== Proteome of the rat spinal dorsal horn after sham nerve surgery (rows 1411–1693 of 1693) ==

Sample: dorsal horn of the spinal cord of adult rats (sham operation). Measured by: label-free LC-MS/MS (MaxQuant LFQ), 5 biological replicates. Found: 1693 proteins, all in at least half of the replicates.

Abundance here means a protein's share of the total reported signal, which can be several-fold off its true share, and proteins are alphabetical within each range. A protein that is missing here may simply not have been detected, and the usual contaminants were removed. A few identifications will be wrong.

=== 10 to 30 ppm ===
Abcd3 [P16970]
Abhd11 [D3ZXK4]
Ablim1 [Q3KR72]
Acaca [P11497]
Acot1/Acot2 [O88267]
Acss1 [D3ZZN3]
Acss2 [G3V9U0]
Agap3 [U6A022]
Agpat4 [Q924S1]
Agrn [P25304]
Ahi1 [Q6DTM3]
Aldh4a1 [P0C2X9]
Ampd3 [O09178]
Anlnl1 [M0R9N8]
Anxa11 [Q5XI77]
Anxa7 [Q8VIN2]
Ap3m1 [P53676]
Ap3m2 [P53678]
Apmap [Q7TP48]
App [P08592]
Appl1 [D3ZWA8]
Arcn1 [Q66H80]
Arf4 [P61751]
Arfgap1 [Q62848]
Arpc5 [Q4KLF8]
Arrb1 [P29066]
Asl [P20673]
Bag6 [Q6MG49]
Bola2 [D4A9P7]
Bola3 [D3ZT98]
Bphl [Q3B8N9]
Btbd17 [D4A8L9]
Btf3 [Q5U3Y8]
Cap2 [P52481]
Cavin1 [P85125]
Ccar2 [F1LM55]
Cd200 [A0A5D0]
Cd38 [Q64244]
Cdc42ep4 [B1WC33]
Cdv3 [Q5XIM5]
Chchd2 [Q5BJB3]
Chl1 [M0RC17]
Chmp6 [D3ZDR2]
Cisd2 [D4AAE9]
Ckm [P00564]
Clpp [M0RAD5]
Cops7a [G3V8Z9]
Coq3 [Q63159]
Cpq [Q6IRK9]
Cpt1a [P32198]
Crkl [Q5U2U2]
Csde1 [P18395]
Ctnna1 [Q5U302]
Ctnna2 [D4A6H8]
Ctsl [P07154]
Cyb5a [P00173]
Cygb [Q921A4]
Czib [Q498R7]
Dctn4 [Q9QUR2]
Dctn6 [D4ADD8]
Ddx6 [D3ZD73]
Dnaja3 [G3V6I5]
Dst [D3ZC56]
Eftud2 [F1LM66]
Eif3a [Q1JU68]
Eif3c [B5DFC8]
Eif3d [Q6AYK8]
Eif3e [Q641X8]
Eif3f [D4AC36]
Eif3h [Q6P9U8]
Eif4g1 [D3ZU13]
Eipr1 [Q5PPK9]
Elavl3 [Q76IJ9]
Emc8 [Q5FVL2]
Erc2 [Q8K3M6]
Ero1a [Q8R4A1]
Exoc3 [Q62825]
Fabp3 [P07483]
Faf2 [A0A0G2JTA0]
Fam49a [B0BN65]
Farsb [Q68FT7]
Fdxr [P56522]
Fermt2 [Q5XI19]
Fhl1 [Q9WUH4]
Fnbp1 [Q8R511]
Fsd1l [A0A0G2JZ60]
Fubp1 [Q32PX7]
Gak [P97874]
Gga3 [A0A0G2JV04]
Glrb [P20781]
Gnai3 [P08753]
Gpr158 [D4A6L0]
Gps1 [P97834]
Gria2 [P19491]
Gripap1 [Q9JHZ4]
Grsf1 [F1LRK4]
Gsk3a [P18265]
Gss [P46413]
Gsta4 [P14942]
Hap1 [P54256]
Hdgf [Q8VHK7]
Hip1r [B5DFK5]
Hnrnph3 [D4ABK7]
Hspg2 [F1LTJ5]
Iglon5 [F1LVR0]
Ipo7 [D4AE96]
Itga6 [G3V667]
Itgb1 [P49134]
Jam3 [Q68FQ2]
Jup [Q6P0K8]
Kars1 [Q5XIM7]
Kras [P08644]
Lamb2 [P15800]
Lamtor1 [Q6P791]
Lancl2 [Q68FQ9]
Lcp1 [Q5XI38]
Ly6h [F1LNW6]
Madd [O08873]
Map7d2 [D4A4L4]
Mat2b [Q5U2R0]
Mccc2 [Q5XIT9]
Mcrip1 [B0BN72]
Mfn2 [Q8R500]
Mlec [Q5FVQ4]
Mmut [D3ZKG1]
Mpp2 [D3ZAA9]
Mpst [P97532]
Mri1 [Q5HZE4]
Mtarc2 [O88994]
Mtdh [Q9Z1W6]
Mtx1 [A0A0G2JU49]
Myo6 [D4A5I9]
Nacad [F1M6E5]
Naxd [D4AAT7]
Nceh1 [B2GV54]
Nfu1 [D3ZA85]
Nherf1 [Q9JJ19]
Nit1 [Q7TQ94]
Nol3 [Q62881]
Nrxn1 [Q63372]
Ogt [P56558]
Osbp [D4A9D8]
Oxsr1 [D3ZUC9]
Pafah1b3 [O35263]
Pdap1 [Q62785]
Pde1b [Q01066]
Pdia4 [P38659]
Pdp1 [O88483]
Pdpr [D3ZXA6]
Pex19 [Q9QYU1]
Pgm2l1 [D3Z955]
Pgrmc1 [P70580]
Pip5k1c [Q5I6B8]
Pithd1 [D4ABS5]
Pitrm1 [D3ZUF9]
Plaa [P54319]
Plcl1 [Q62688]
Pld3 [Q5FVH2]
Pls1 [A0A0G2QC04]
Plxna4 [D3ZES7]
Pmpca [P20069]
Ppil1 [Q4KLI4]
Ppp1r11 [Q6MFY6]
Ppp1r2 [P50411]
Ppp2r5d [F1MAA3]
Ppp2r5e [D3ZHI9]
Prkaa1 [P54645]
Prtfdc1 [B2RYS6]
Psmd12 [Q5XIC6]
Psmd3 [Q5U2S7]
Psmd5 [G3V8G2]
Psmd8 [F1LMQ3]
Psme1 [Q63797]
Rab6b [A0A0G2JT78]
Rabep1 [O35550]
Rap2c [D3ZK56]
Rapgef2 [F1M386]
Rasgrf1 [P28818]
Rbbp7 [Q71UF4]
Rbfox2 [A1A5R1]
Rbm14 [M0R9Q1]
RGD1302996 [Q6MG12]
Rnpep [O09175]
Rpl13a [P35427]
Rpl19 [P84100]
Rpl28 [P17702]
Rps13 [P62278]
Rps6ka2 [F1M7N7]
Rras [D3Z8L7]
Safb [O88453]
Sdr39u1 [D3ZYY0]
Slc16a1 [P53987]
Slc44a2 [B4F795]
Slc6a17 [P31662]
Slirp [D4A4W6]
Snd1 [Q66X93]
Snrpd2 [B5DES0]
Snx1 [Q99N27]
Snx27 [Q8K4V4]
Snx4 [E9PU13]
Snx5 [B1H267]
Snx6 [B5DEY8]
Src/Fyn/Yes1 [Q9WUD9]
Srcin1 [Q9QXY2]
Ssr4 [Q07984]
Stard10 [Q5BJN1]
Stk24 [B0LT89]
Strn [P70483]
Stx6 [Q63635]
Stx7 [O70257]
Synj2bp [Q9WVJ4]
Syt12 [P97610]
Tecr [Q64232]
Tfam [Q91ZW1]
Timm10b [Q9R1B1]
Timm8b [P62078]
Tjp2 [Q3ZB99]
Tmed9 [Q5I0E7]
Tmem11 [B0BN86]
Tmem35a [Q6JAM9]
Tomm40 [Q75Q40]
Trappc3 [Q5U1Z2]
Ttc1 [Q66H09]
Twf1 [Q5RJR2]
Txndc17 [B0K010]
Uba3 [Q99MI7]
Uba5 [Q5M7A4]
Ubap2l [Q4V8A7]
Ube2k [D3ZXS8]
Ubl4a [B2GV38]
Ubxn4 [Q5HZY0]
Upf1 [A0A0U1RS25]
Usp9x [A0A0G2K2C7]
Vamp3 [P63025]
Vps26a [Q6AY86]

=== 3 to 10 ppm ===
A1i3 [P14046]
Abcb8 [Q5RKI8]
Aldh18a1 [D3ZIE9]
Armt1 [Q6AYT5]
Bcam [Q9ESS6]
Cep170b [D4A1G8]
Chchd4 [Q5BJN5]
Coq6 [Q68FU7]
Creld1 [Q4V7F2]
Ctnnd1 [D3ZZZ9]
Dhrs4 [Q8VID1]
Eif4a3 [Q3B8Q2]
Etl4 [M0R5H1]
Gpd1l [D3ZAP9]
Hbs1l [Q6AXM7]
Ilf3 [Q9JIL3]
Inpp1 [Q5RJK6]
Limch1 [F1M392]
Luzp1 [Q9ESV1]
Manf [P0C5H9]
Map2k2 [P36506]
Mink1 [F1LP90]
Ndufaf5 [B2GV71]
Nmral1 [P86172]
Nt5c3a [B2GUX5]
Pbxip1 [A2VD12]
Pi4ka [O08662]
Pitpnm1 [Q5U2N3]
Prmt5 [D4A0E8]
Rbx1 [Q498D8]
Relch [D3ZJ01]
Rheb [Q62639]
Rrbp1 [F1M853]
Sema7a [D3ZQP6]
Slc25a10 [O89035]
Smap2 [B1WBX6]
Sorbs1 [F1M820]
Spock2 [A0A0G2K946]
Synrg [Q9JKC9]
Tm9sf2 [Q66HG5]
Txn2 [P97615]
Txndc12 [Q498E0]
Ubr4 [Q2TL32]
Ubxn1 [Q499N6]
Ufc1 [Q6BBI8]
Uggt1 [Q9JLA3]
Vwa8 [A0A0G2K3W1]

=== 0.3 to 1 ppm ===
Myl11 [P04466]